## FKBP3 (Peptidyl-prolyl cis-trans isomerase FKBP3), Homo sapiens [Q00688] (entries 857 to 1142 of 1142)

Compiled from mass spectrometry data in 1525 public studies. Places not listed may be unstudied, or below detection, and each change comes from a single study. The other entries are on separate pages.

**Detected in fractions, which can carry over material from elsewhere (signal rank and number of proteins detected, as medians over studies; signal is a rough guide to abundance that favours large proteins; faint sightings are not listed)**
aorta, heparin cation exchange peak: no. 100 of 1900 (1 study)
NGP cells, plasma membrane: no. 180 of 5500 (1 study)
stomach, ultrafiltrate below 10 kDa: no. 140 of 1700 (1 study)
HEK293F cells, microsomes: no. 210 of 3500 (1 study)
HEK293F cells, cytosol: no. 200 of 2900 (1 study)
MIA PaCa-2 cells, membranes: no. 180 of 2300 (1 study)
OE21 cells, culture medium: no. 130 of 1200 (1 study)
BLaER1 cells, chromatin: no. 300 of 4800 (1 study)
kidney organoids, cellular fraction: no. 280 of 4100 (1 study)
HEK293F cells, cytoplasm: no. 340 of 5700 (1 study)
HEK293 cells, Sarkosyl-soluble fraction: no. 260 of 3300 (1 study)
breast cancer cell lines, culture medium: no. 190 of 1500 (1 study)
endothelial cell-pericyte junctions, cell-cell junctions: no. 130 of 630 (1 study)
H1975 cells, culture medium: no. 170 of 1200 (1 study)
iPSC-derived cardiomyocytes, culture medium: no. 200 of 1500 (1 study)
HBEC34-KT cells, culture medium: no. 360 of 5000 (1 study)
1411H cells, culture medium: no. 160 of 990 (1 study)
pancreatic ductal adenocarcinoma cells, secretome: no. 300 of 3100 (1 study)
iPSC-derived cardiac fibroblast matrix, decellularized extracellular matrix: no. 410 of 5700 (1 study)
naive pluripotent stem cells, chromatin: no. 410 of 5600 (1 study)
fetal cortex cerebroids, cellular CHAPS-soluble fraction: no. 290 of 2700 (1 study)
lung cancer cell lines, culture medium: no. 360 of 4100 (1 study)
engineered vascular tissue, soluble extract: no. 530 of 8100 (1 study)
pancreatic cancer cells, culture medium: no. 220 of 1300 (1 study)
U2OS cells, mitochondria-enriched membranes: no. 380 of 3900 (1 study)
blood, depleted of abundant proteins: no. 200 of 1100 (1 study)
Man-13 embryonic stem cells, culture medium: no. 290 of 2300 (1 study)
myotubes, culture medium: no. 310 of 2500 (1 study)
LN-308 cells, culture medium: no. 210 of 1100 (1 study)
SW480 cells, culture medium: no. 390 of 3700 (2 studies, 240 to 540)
HNSCC cell lines, culture medium: no. 360 of 3000 (1 study)
liver, microsomes: no. 400 of 3800 (1 study)
spinal microtissues, culture medium: no. 190 of 830 (1 study)
HEK293 cells, nucleoplasm: no. 410 of 3700 (2 studies, 380 to 430)
brain microvascular endothelial cells, culture medium: no. 280 of 1700 (1 study)
ASC52telo cells, extracellular vesicles: no. 410 of 3700 (1 study)
brain microvascular endothelial cells, extracellular vesicles: no. 360 of 2900 (1 study)
tumoroids, culture medium: no. 190 of 760 (1 study)
HEK293 cells, culture medium: no. 340 of 2500 (1 study)
IMR-90 cells, soluble fraction: no. 580 of 7100 (1 study)
HPDE cells, culture medium: no. 300 of 2000 (1 study)
HEK293 cells, soluble fraction: no. 460 of 4300 (1 study)
hippocampus, RIPA buffer extract: no. 450 of 4200 (1 study)
foreskin fibroblasts, cytoplasm: no. 540 of 5900 (1 study)
cancer-associated myofibroblasts, culture medium: no. 220 of 1000 (1 study)
H522 cells, culture medium: no. 250 of 1300 (1 study)
pancreatic cancer stem cells, culture medium: no. 260 of 1400 (1 study)
Capan-2 cells, culture medium: no. 170 of 560 (1 study)
HEK293 cells, cytosol: no. 370 of 2200 (2 studies, 210 to 530)
HS-5 cells, culture medium: no. 350 of 1900 (1 study)
MDA-MB-231 cells, cytosol: no. 520 of 4200 (1 study)
MCF7 cells, nucleus: no. 260 of 980 (1 study)
apoptotic bodies, extracellular vesicles: no. 400 of 2200 (1 study)
MIA PaCa-2 cells, soluble fraction: no. 380 of 2000 (1 study)
kidney organoids, extracellular matrix: no. 500 of 3500 (1 study)
skeletal muscle, mitochondria-enriched fraction: no. 280 of 1100 (1 study)
A549 cells, nucleus: no. 340 of 1500 (1 study)
colorectal cancer organoids, culture medium: no. 530 of 3700 (1 study)
HaCaT cells, culture medium: no. 320 of 1300 (1 study)
C-33 A cells, cytoplasm: no. 430 of 2300 (1 study)
pancreatic cancer cell lines, culture medium: no. 490 of 2900 (2 studies, 440 to 540)
induced pluripotent stem cells, culture medium: no. 360 of 1600 (1 study)
NB-EBC1 cells, plasma membrane: no. 650 of 5000 (1 study)
BEAS-2B cells, cytoplasm: no. 570 of 3800 (1 study)
HCT116 cells, culture medium: no. 460 of 2400 (2 studies, 330 to 580)
LoVo cells, culture medium: no. 430 of 2100 (1 study)
red blood cells, membranes: no. 310 of 1100 (1 study)
fibroblasts, organelles (Homo sapiens with Murine respirovirus): no. 770 of 6700 (1 study)
NCCIT cells, membranes: no. 550 of 3400 (1 study)
H1703 cells, culture medium: no. 320 of 1100 (1 study)
KM12L4a cells, culture medium: no. 510 of 2700 (1 study)
HT-29 cells, culture medium: no. 450 of 2200 (1 study)
fibroblasts, culture medium: no. 410 of 1700 (1 study)
SUIT-2 cells, culture medium: no. 430 of 1900 (1 study)
U2OS cells, microtubule-enriched residue: no. 550 of 2800 (1 study)
MIA PaCa-2 cells, culture medium: no. 530 of 2600 (2 studies, 340 to 720)
hippocampus, lysis buffer extract: no. 690 of 4300 (1 study)
glioblastoma cells, culture medium: no. 510 of 2300 (2 studies, 450 to 580)
fibroblasts, mitochondria: no. 520 of 2300 (1 study)
umbilical vein endothelial cells, mitochondria (Homo sapiens with Acinetobacter baumannii): no. 540 of 2600 (1 study)
Kelly cells, plasma membrane: no. 620 of 3400 (1 study)
HEK293T cells, mitochondria: no. 580 of 2900 (1 study)
KG-1a cells, SMA-resistant membranes: no. 560 of 2700 (1 study)
colorectal cancer cell lines, culture medium: no. 690 of 4100 (1 study)
COLO 205 cells, culture medium: no. 510 of 2200 (1 study)
HCT116 cells, cytoplasm: no. 620 of 3200 (1 study)
glioblastoma cells, mitochondria-associated membranes: no. 950 of 7500 (1 study)
fibroblasts, organelles: no. 900 of 6700 (1 study)
dental pulp stem cells, culture medium: no. 530 of 2300 (1 study)
U2OS cells, nucleus: no. 460 of 1600 (1 study)
Caco-2 cells, culture medium: no. 520 of 2100 (2 studies, 460 to 590)
MDA-MB-468 cells, culture medium: no. 570 of 2400 (1 study)
cancer-associated fibroblasts, culture medium: no. 740 of 4100 (1 study)
iPSC-derived astrocytes, extracellular vesicles: no. 700 of 3600 (1 study)
JEG-3 cells, extracellular vesicles (Homo sapiens with Zika virus): no. 470 of 1600 (1 study)
fibroblasts, mitochondria-enriched membranes: no. 650 of 3100 (1 study)
HEK293 cells, mitochondria: no. 690 of 3400 (5 studies, 440 to 880)
SK-N-BE(2)-C cells, plasma membrane: no. 830 of 4900 (1 study)
NLF cells, plasma membrane: no. 780 of 4300 (1 study)
neuroblastoma xenograft, plasma membrane: no. 790 of 4300 (1 study)
liver, low-speed pellet: no. 730 of 3600 (1 study)
MDA-MB-231 cells, culture medium: no. 590 of 2300 (4 studies, 95 to 760)
iPSC-derived astrocytes, extracellular vesicles (Homo sapiens with JC polyomavirus): no. 730 of 3600 (1 study)
HAP1 cells, nucleus: no. 610 of 2400 (1 study)
A549 cells, early endosomes (Homo sapiens with Influenza A virus): no. 1100 of 7400 (1 study)
U2OS cells, mitochondrial membranes: no. 760 of 3600 (1 study)
iPSC-derived motor neurons, synaptosomes: no. 740 of 3300 (1 study)
MDA-MB-231 cells, nucleus: no. 880 of 4600 (1 study)
WI-26 fibroblasts, culture medium: no. 580 of 2000 (1 study)
blood plasma, depleted of abundant proteins: no. 620 of 2200 (1 study)
3D bone model, culture medium: no. 640 of 2300 (1 study)
K562 cells, NP-40-soluble fraction: no. 1000 of 5400 (1 study)
iPSC-derived astrocytes, culture medium: no. 770 of 3100 (1 study)
spinal cord, synaptoneurosomes: no. 1000 of 5500 (1 study)
MEG-01 cells, secretome: no. 680 of 2300 (1 study)
NCI-H358 tumoroids, extracellular matrix extract: no. 710 of 2500 (1 study)
induced pluripotent stem cells, mitochondria-enriched membranes: no. 820 of 3300 (1 study)
retina, RIPA buffer extract: no. 960 of 4600 (1 study)
HUVEC, culture medium: no. 800 of 3100 (1 study)
pancreatic cancer cell lines, cell surface: no. 860 of 3600 (1 study)
KBM-7 cells, chromatin: no. 830 of 3200 (1 study)
angular gyrus, sarkosyl-insoluble fraction: no. 930 of 4000 (1 study)
MCF7 cells, extracellular vesicles: no. 790 of 2600 (1 study)
PC-3 cells, membranes: no. 1000 of 4600 (1 study)
retina, lysis buffer extract: no. 1100 of 4400 (1 study)
HCT116 cells, membranes: no. 1000 of 3800 (1 study)
rhabdomyosarcoma cells, membranes: no. 1100 of 4500 (1 study)
IMR-5 cells, plasma membrane: no. 1200 of 4500 (1 study)
MDA-MB-231 cells, membranes: no. 1200 of 4300 (1 study)
engineered vascular tissue, ECM-enriched extract (guanidine): no. 1600 of 7800 (1 study)
RPE1 cells, chromatin: no. 1200 of 4600 (1 study)
16HBE14o- cells, microvesicles (Homo sapiens with Mycobacteroides abscessus): no. 1200 of 4500 (1 study)
NBL-S cells, plasma membrane: no. 1400 of 4800 (1 study)
Jurkat cells, extracellular vesicles: no. 1300 of 4600 (1 study)
cerebral cortex, synaptoneurosomes: no. 1500 of 5400 (1 study)
fibroblasts, nucleus (Homo sapiens with Murine respirovirus): no. 1700 of 6600 (1 study)
fibroblasts, nucleus: no. 1700 of 6600 (1 study)
metastatic melanoma tissue, extracellular vesicles: no. 1800 of 6000 (1 study)
A549 cells, late endosomes (Homo sapiens with Influenza A virus): no. 2100 of 7200 (1 study)

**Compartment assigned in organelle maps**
ribosome (UniProt gives nucleus): Flp-In 293 cells, U2OS cells, SGBS adipocytes, THP-1 cells, CFBE41o- cells
cytosol, including cytoskeleton (UniProt gives nucleus): HCC827 cells, MCF7 cells, NCI-H322 cells, U251 cells

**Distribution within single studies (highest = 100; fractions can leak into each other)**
haematopoietic and lymphoid cancer cell lines 100, prostate cancer cell lines 48, lung cancer cell lines 48, large intestine cancer cell lines 47, down to central nervous system cancer cell lines 26
MCF7 cells 100, LCC2 cells 93, HCC1937 cells 68, HCC1954 cells 67, down to HCC1569 cells 48
SUM185PE cells 100, HCC1937 cells 93, MDA-MB-453 cells 89, BT-549 cells 68, down to HCC2157 cells 48
induced pluripotent stem cells 100, RKO cells 51, HT-29 cells 42
Caki-2 cells 100, ACHN cells 60, Caki-1 cells 56, ECRF24 cells 42, down to A-498 cells 38
KG-1a cells 100, RS4;11 cells 100, Kasumi-1 cells 88, UT-7 cells 87, down to PLB-985 cells 22
fractions of trophectoderm stem cells: whole 100, extracellular vesicles 39, nanovesicles 12
U2OS cells 100, HEK293T cells 69, RPE1 cells 61, HCT116 cells 44
HuH-1 cells 100, SNU-182 cells 90, HepG2 cells 86, PLC/PRF/5 cells 86, down to HuH-6 cells 45
NCI-H2030 cells 100, MCF7 cells 79, BLM cells 59, Jurkat cells 57, down to LPS141 cells 32
U266 cells extracellular vesicles 100, H929 cells extracellular vesicles 47, MM.1S cells extracellular vesicles 10
SW1990 cells 100, MIA PaCa-2 cells 46, Panc 10.05 cells 45, HPAC cells 40, down to PANC-1 cells 14
HuH-1 cells 100, SNU-182 cells 89, HepG2 cells 85, PLC/PRF/5 cells 85, down to Huh-6 cells 45
pancreatic stellate cells 100, PANC-1 and stellate cell co-culture 52, PANC-1 cells 49
reticulocytes 100, bone marrow reticulocytes 80, red blood cells 8
fractions of HEK293T cells: whole 100, microsomes 97, REEP5-positive ER membrane vesicles 50

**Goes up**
human A375 melanoma cells; gemcitabine (20 nM, 24 h) vs untreated: 1.6-fold (n=3)
human A375 melanoma cells; vemurafenib (24 h) vs untreated: 1.5-fold (n=3)
primary human brain astrocytes cultured from healthy cortical tissue; SARS-CoV-2 infection vs mock: 1.3-fold (n=3)
primary B cells isolated from human peripheral blood and cultured; EBV infection (28 days) vs uninfected: 1.5-fold (n=3)
blood plasma fractions of elderly patients after depletion of abundant proteins; activated platelet-rich plasma vs platelet-poor plasma: 8-fold (n=32)
surgically resected breast tissue from patients with triple-negative breast cancer; triple-negative breast tumor vs matched adjacent non-tumor tissue: 3.1-fold (n=9)
human Calu-3 cells; SARS-CoV-2 infection (24 h) vs mock: 1.8-fold (n=3)
human cerebral organoids derived from stem cells; day 43 vs day 0 of differentiation: 1.3-fold (n=4)
human HCC827 lung adenocarcinoma cells; gefitinib-resistant HCC827/GR vs parental HCC827: 1.5-fold (n=3)
immature hepatocytes (day 16 of differentiation) derived from human embryonic stem cells; HNF4A DNA-binding domain deletion vs wild type, at day 16: 1.5-fold (n=4)
human HL-60 acute myeloid leukemia cells; venetoclax-azacitidine resistant subline vs parental: 1.6-fold (n=4)
secretome (conditioned medium) of human Huh-7 cells; 5 uM alpha-amanitin (24 h) vs DMSO control: 1.3-fold (n=2)
human imBMEP-A immortalized bone marrow erythroid progenitor cells; day 7 vs day 0 of differentiation: 1.7-fold (n=8)
proliferative early-passage human IMR90 lung fibroblasts; Inflachromene (5 days) vs untreated: 1.7-fold (n=3)
human induced pluripotent stem cells 201B7 vs human dermal fibroblasts HDF1388 in culture; iPSC 201B7 vs parental dermal fibroblasts: 1.9-fold (n=3)
human NGN3-inducible iPSC-derived neurons (NGN3m line) differentiated in culture; day 1 vs day 0 of doxycycline-induced NGN3 differentiation: 1.7-fold (n=3)
human K029A melanoma cells; chronic BRAF-inhibitor resistant vs parental, both DMSO-treated: 1.3-fold (n=3)
human LNCaP prostate cancer cells vs human RWPE-1 benign prostate epithelial cells; LNCaP prostate cancer cells vs benign RWPE-1 cells, both in MEM: 1.5-fold (n=3)
laser-microdissected cells from FFPE lymph node tissue of a patient with composite lymphoma; classical Hodgkin lymphoma cells vs small lymphocytic lymphoma cells: 2.5-fold (n=4, technical repeats)
human MCF7 breast cancer cells; long-term estrogen-deprived (LTED) vs parental, both serum-starved and unstimulated: 2-fold (n=3)
human MCF7 breast cancer cells; long-term estrogen-deprived (LTED) cells in their own estrogen-free medium vs parental cells in normal medium: 2-fold (n=3)
human MCF7 breast cancer cells; long-term estrogen deprivation vs parental regular medium: 2-fold (n=3)
serum-free culture medium of human MDA-MB-231 breast cancer cells; palbociclib (7 days) vs DMSO: 1.7-fold (n=3)
human MO3.13 oligodendroglial cell line; PMA (96 h) vs untreated: 1.8-fold (n=3)
primary human myotubes differentiated in culture from skeletal muscle myoblasts in serum-free medium; day 10 vs day 1 of differentiation, without IGF1: 1.6-fold (n=4)
primary human myotubes differentiated in culture from skeletal muscle myoblasts in serum-free medium; day 10 vs day 1 of differentiation, with IGF1: 1.6-fold (n=4)
human SH-SY5Y neuroblastoma cells; differentiated vs undifferentiated, wild type: 1.5-fold (n=3)
human SH-SY5Y neuroblastoma cells; differentiation for 10 days vs undifferentiated, wild type: 1.7-fold (n=3)
formalin-fixed paraffin-embedded soft tissue sarcoma tumours from patients; synovial sarcoma vs undifferentiated pleomorphic sarcoma: 2-fold (n=8)
culture supernatant of human THP-1 cells; TNF plus cycloheximide (24 h) vs before treatment: quantified only in 24 h (n=4)
human naive pluripotent stem cells differentiated in 2D culture toward trophectoderm; 2% DMSO vs N2B27 medium without DMSO: 1.5-fold
extracellular vesicles from human U266 multiple myeloma cells vs extracellular vesicles from human MM.1s multiple myeloma cells; U266 EVs vs MM.1s EVs: 7.9-fold (n=3)

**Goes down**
human 22Rv1 prostate cancer cells; long-term zinc treatment vs untreated: 1.5-fold (n=3)
human A1847 ovarian cancer cells; dBET6-resistant vs parental: 1.7-fold (n=4)
human A549 lung carcinoma cells (lysate); actinomycin D + nutlin-3a vs untreated: 1.8-fold (n=3)
large extracellular vesicles isolated from blood plasma of healthy adults; 7 days storage vs immediate processing, citrate tube: 11-fold (n=3)
high-abundance-protein-depleted serum from adult humans; COVID-19 patients vs healthy controls: 1.7-fold (n=7)
chronically stimulated human primary CD8+ T cells expanded in culture; TWS119 (7 µmol/L) vs DMSO: 2.3-fold (n=3)
cortical neurons differentiated from human induced pluripotent stem cells vs neural progenitor cells differentiated from human induced pluripotent stem cells; neurons vs neural progenitor cells: 1.7-fold (n=6)
10-week cortical organoids differentiated from human induced pluripotent stem cells vs human induced pluripotent stem cells (UCLiOO017-A-1 line); cortical organoids (IDMA medium) vs undifferentiated iPSCs: 1.7-fold (n=3)
10-week cortical organoids differentiated from human induced pluripotent stem cells vs human induced pluripotent stem cells (UCLiOO017-A-1 line); cortical organoids (BrainPhys medium) vs undifferentiated iPSCs: 3.5-fold (n=3)
human neocortex-derived neuroepithelial stem cell cultures; 60 days of differentiation vs undifferentiated stem cells: 1.8-fold (n=3)
human neocortex-derived neuroepithelial stem cell cultures; 90 days of differentiation vs undifferentiated stem cells: 1.5-fold (n=3)
human neocortex-derived neuroepithelial stem cell cultures; 120 days of differentiation vs undifferentiated stem cells: 1.7-fold (n=2)
microdissected parenchymal regions of pancreas from pancreatic ductal adenocarcinoma patients; neoplastic parenchyma vs histologically healthy acinar parenchyma: 2.3-fold (n=9)
culture medium of human HaCaT keratinocytes; V8 protease (24 h) vs vehicle control: 13-fold (n=5)
urea-soluble insoluble fraction of human HEK293 cells transfected with huntingtin exon 1 constructs; Httex1 72Q vs Httex1 16Q: 1.7-fold (n=3)
human HEK293T cells; MG132 vs DMSO in complete medium: 1.8-fold (n=4)
human HEK293T cells; MG132 vs DMSO in cysteine-free medium: 2-fold (n=4)
human HFFF-TERT fibroblasts; MG132 (from 2 h after infection) vs no MG132, in vaccinia virus infection at 12 h: 1.3-fold (n=3)
human HMC3 microglial cells; narciclasine (24 h) vs DMSO: 2.1-fold (n=3)
human HMC3 microglial cells; Torin2 (24 h) vs DMSO: 2.8-fold (n=3)
day-12 induced neurons derived from human H9 embryonic stem cells; ATG12 knockout vs wild type: 1.4-fold (n=3)
human iPSC-derived NGN2-induced glial-free excitatory neurons (igNeurons) differentiated from iPSCs; day 40 neurons vs undifferentiated iPSCs: 1.6-fold (n=3)
human KOLF2.1J iPSCs differentiated into neurons in culture; day 7 of neuronal differentiation vs undifferentiated iPSCs: 1.6-fold (n=5)
human NGN3-inducible iPSC-derived neurons (NGN3m line) differentiated in culture; day 5 vs day 3 of doxycycline-induced NGN3 differentiation: 1.7-fold (n=3)
human iPSC-derived (KOLF2.1J) neurons differentiated for 21 days; HSV-1 (MOI 1, 5 days) vs mock infection: 1.9-fold (n=3)
human Ff-I01 iPSCs differentiated into hepatocyte-like cells in 2D culture; day 7 of differentiation vs day 0 iPSCs: 2.6-fold (n=3)
human Ff-I01 iPSCs differentiated into hepatocyte-like cells in 2D culture; day 9 of differentiation vs day 0 iPSCs: 1.5-fold (n=3)
human Ff-I01 iPSCs differentiated into hepatocyte-like cells in 2D culture; day 11 of differentiation vs day 0 iPSCs: 1.4-fold (n=3)
human Ff-I01 iPSCs differentiated into hepatocyte-like cells in 2D culture; day 13 of differentiation vs day 0 iPSCs: 1.6-fold (n=3)
human Ff-I01 iPSCs differentiated into hepatocyte-like cells in 2D culture; day 17 of differentiation vs day 0 iPSCs: 1.7-fold (n=2)
human K562 chronic myeloid leukemia cells and their imatinib-resistant derivative ImR; imatinib-resistant ImR vs parental K562, both drug-free: 1.4-fold (n=4)
immortalized human KM155C25 skeletal muscle satellite cells; differentiation day 3 (72 h) vs proliferating myoblasts (day -1): 1.9-fold (n=3)
immortalized human KM155C25 skeletal muscle satellite cells; differentiation day 4 (96 h) vs proliferating myoblasts (day -1): 2.3-fold (n=3)
hSYN1::dTomato-positive cells FACS-sorted from telencephalic organoids grown from human H9 dual reporter stem cells; day 120 vs day 40 in hSYN1::dTomato+ neurons: 1.3-fold (n=3)
formalin-fixed paraffin-embedded pancreas tissue from people; pancreatic ductal adenocarcinoma vs normal: 1.7-fold (n=9)
pancreatic cells differentiated in vitro from human embryonic stem cell line HUES8; day 59 duct-like organoids vs day 13 pancreatic progenitors: 1.6-fold (n=3)
human PaTu-8902 pancreatic cancer cells; 500 nM brequinar (7 days) vs DMSO: 1.4-fold (n=3)
human PSN1 pancreatic cancer cells; JNJ-64619178 plus indisulam (96 h) vs DMSO: 1.7-fold (n=8)
human erythrocytes isolated from peripheral blood vs human circulating reticulocytes isolated from peripheral blood; erythrocytes vs circulating reticulocytes: 12-fold (n=4)
human ReNcell neural stem cells differentiated into neurons; day 8 vs day 0 of neuronal induction, 3D culture: 1.4-fold (n=2)
human ReNcell neural stem cells differentiated into neurons; day 18 vs day 0 of neuronal induction, 3D culture: 1.7-fold (n=2)
human RPTEC/TERT1 renal proximal tubular epithelial cells; FLCN knockout vs FLCN wild-type: 1.6-fold (n=3)
full-thickness skin biopsies from leg wounds of healthy older adults; 2 days after wounding vs 1 day after wounding: 1.3-fold (n=14)
human SKOV3-IP1 ovarian cancer cells; 500 nM decitabine vs untreated: 2-fold (n=3)
human SW620 colorectal cancer cells; oxaliplatin vs untreated, both with OGT knockdown: 1.6-fold (n=3)

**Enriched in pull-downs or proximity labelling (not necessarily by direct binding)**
anti-FLAG pull-downs from human 293 cells transfected with FLAG-AK2 vs anti-FLAG pull-downs from human 293 cells transfected with empty vector; FLAG-AK2 pull-down vs empty vector pull-down, both SDA crosslinked in cells: 2.4-fold (n=3)
streptavidin pull-downs of biotinylated proteins from human cells with doxycycline-inducible TurboID fusions; RAF1 catalytic domain-TurboID vs GFP-TurboID, both serum starved for 20 h: 2.2-fold (n=3)
streptavidin pull-downs from human cultured cells expressing BirA*-Flag fusions; PHB2-BirA*-Flag pull-down vs BirA*-Flag alone: 3.3-fold (n=3)
immunoprecipitates from human EFE184 endometrial cancer cells; anti-p110alpha pull-down vs IgG control: quantified only in p110alpha IP (n=3)
proximity-labelled proteins in human Flp-In T-REx 293 UPF3B knockout cells; TurboID-UPF3B wild type vs TurboID control: quantified only in UPF3B wild type (n=3)
streptavidin pull-downs of biotinylated proteins from human HEK293 Flp-In cells expressing TurboID-RNF10 vs streptavidin pull-downs of biotinylated proteins from human HEK293 Flp-In cells expressing TurboID-eGFP; TurboID-RNF10 (24 h) pull-down vs TurboID-eGFP (6 h induction) pull-down: 8.6-fold (n=3)
streptavidin pull-downs of biotinylated proteins from human HEK293T cells; APEX2-HspB2 with equimolar HspB3 vs APEX2-NLS control: 2.8-fold (n=2)
click chemistry streptavidin pull-downs (hydroxylamine eluted) from human HEK293T cells; alk-16 labelling vs DMSO, both hydroxylamine eluted: quantified only in alk-16 (n=3)
anti-EVI1 RIME pull-downs from human HNT34 cells; EVI1 pull-down vs IgG control: quantified only in EVI1 pull-down (n=2)
streptavidin pull-downs from human SH-SY5Y cells stably expressing myc-APEX2-CCNF; APEX2-CCNF biotinylation with biotin-phenol vs without biotin-phenol: 2.5-fold (n=3)
anti-EVI1 RIME pull-downs from human UCSD/AML1 cells; EVI1 pull-down vs IgG control: quantified only in EVI1 pull-down (n=2)

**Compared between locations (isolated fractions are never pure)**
Homo sapiens A549 cells; late vs early endosomes, infected without amphotericin B: 2.3-fold lower (n=3)
guanidine-HCl extracts of thoracic aortic aneurysm tissue from patients; heparin cation exchange peak vs protein extract: 22-fold higher (n=4)
extracellular vesicles isolated by density gradient from postmortem brain tissue of individuals with Alzheimer's disease; density fraction 4 (endo-lysosomal-enriched EVs) vs fraction 1 (plasma membrane-enriched EVs): 1.7-fold lower (n=8)
extracellular vesicles isolated by density gradient from postmortem brain tissue of individuals with Alzheimer's disease; density fraction 7 (mitochondria-enriched EVs) vs fraction 4 (endo-lysosomal-enriched EVs): 2.2-fold lower (n=8)
extracellular vesicles isolated by density gradient from postmortem brain tissue of individuals with Alzheimer's disease; density fraction 8 vs fraction 1: 3.1-fold lower (n=5)
washed milk fat globules from human breast milk; milk fat globule membrane fraction vs intact milk fat globules: 3.5-fold lower (n=12)
Homo sapiens CD4+ T cells; nucleus vs cytosol, resting cells: 2.4-fold lower (n=3)
Homo sapiens CD4+ T cells; membrane/organelle fraction vs cytosol, resting cells: 1.6-fold lower (n=3)
cortical brain tissue of healthy adult humans; isolated cerebral vessels vs bulk cortical tissue: 5.7-fold lower (n=4)
Homo sapiens; embryonic stem cells vs foreskin fibroblasts: 1.7-fold higher (n=3)
laser-microdissected epithelial cells from human fallopian tube lesions and high-grade serous carcinoma; FOXJ1-positive vs FOXJ1-negative epithelium: 1.6-fold lower (n=25)
laser-capture microdissected formalin-fixed lung tissue from humans; fibroblastic foci vs IPF alveoli: 5.7-fold higher (n=12)
Homo sapiens; foreskin fibroblasts vs H9 embryonic stem cells: 1.4-fold lower (n=3)
Homo sapiens; foreskin fibroblasts vs HS980 embryonic stem cells: 1.3-fold lower (n=3)
Homo sapiens foreskin fibroblasts; nuclear vs cytoplasmic fraction, mock-infected: 5.4-fold lower (n=3)
Homo sapiens HEK293F cells; nuclear fraction vs cytoplasmic fraction: 8.5-fold lower (n=4)
Homo sapiens; HT-29 cells vs iPSCs: 2.3-fold lower (n=3)
Homo sapiens; Huh-7 Lunet hepatoma cells vs HEK293 cells: 1.5-fold lower (n=4)
Homo sapiens; RKO cells vs iPSCs: 1.9-fold lower (n=3)
Homo sapiens; SCC-25 cells vs HSC-6 cells: 1.9-fold higher (n=3)
human SW480 colorectal cancer cells; small extracellular vesicles vs cell lysate: 6.1-fold lower (n=3)
human SW480 colorectal cancer cells; large extracellular vesicles vs cell lysate: 4.4-fold lower (n=3)
human SW480 colorectal cancer cells; small membrane-bound remnants vs cell lysate: 8-fold lower (n=3)
human SW620 colorectal cancer cells; large extracellular vesicles vs cell lysate: 13-fold lower (n=3)
human SW620 colorectal cancer cells; small membrane-bound remnants vs cell lysate: 3.3-fold lower (n=3)
Homo sapiens trophectoderm stem cells; extruded nanovesicles vs whole cell lysate: 7.5-fold lower (n=5)
Homo sapiens trophectoderm stem cells; extracellular vesicles vs whole cell lysate: 2.3-fold lower (n=6)

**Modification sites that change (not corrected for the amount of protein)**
K170 ubiquitination (diGly remnant on lysine) (Q00688): human SH-SY5Y cells; CCNF knockout vs wild type: 1.6-fold lower (n=4)
K52 acetylation (Q00688): human HAP1 cells; HDAC3 knockout with catalytically inactive HDAC3 vs wild type: 1.4-fold lower (n=3)
K89 acetylation (Q00688): human HAP1 cells; HDAC3 knockout with catalytically inactive HDAC3 vs wild type: 1.4-fold lower (n=3)
S100 phosphorylation (Q00688): human MIA PaCa-2 pancreatic cancer cells; MRTX1257 (24 h) vs DMSO: 1.9-fold higher (n=4)
S100 phosphorylation (Q00688): human OVCAR5 ovarian cancer cells; cisplatin for 24 h vs untreated, V5-CT45 cells: quantified only in CT45 cisplatin 24h (n=4)
S152 phosphorylation (Q00688): human BE(2)-C MYCN-amplified neuroblastoma cells; vincristine vs untreated: 2.1-fold higher (n=3)
S152 phosphorylation (Q00688): human cardiac myocytes (HCM) in culture; 10% serum (10 min) vs untreated: 3-fold lower (n=4)
S152 phosphorylation (Q00688): human MIA PaCa-2 pancreatic cancer cells; MRTX1257 (24 h) vs DMSO: 1.5-fold lower (n=4)
S152 phosphorylation (Q00688): human SW837 colorectal cancer cells; MRTX1257 (72 h) vs DMSO: 1.4-fold lower (n=4)
S34 phosphorylation (Q00688): human pluripotent stem cells differentiating into cerebral organoids; 4 days vs 0 min of differentiation: 1.4-fold higher (n=4)
S34 phosphorylation (Q00688): human pluripotent stem cells differentiating into cerebral organoids; 8 days vs 0 min of differentiation: 1.6-fold higher (n=4)
S34 phosphorylation (Q00688): human SU-DHL-4 cells; additional 10% serum (10 min) vs untreated: 3-fold higher (n=4)
S36 phosphorylation (Q00688): human pluripotent stem cells differentiating into cerebral organoids; 4 days vs 0 min of differentiation: 1.5-fold higher (n=4)
S36 phosphorylation (Q00688): human pluripotent stem cells differentiating into cerebral organoids; 8 days vs 0 min of differentiation: 1.5-fold higher (n=4)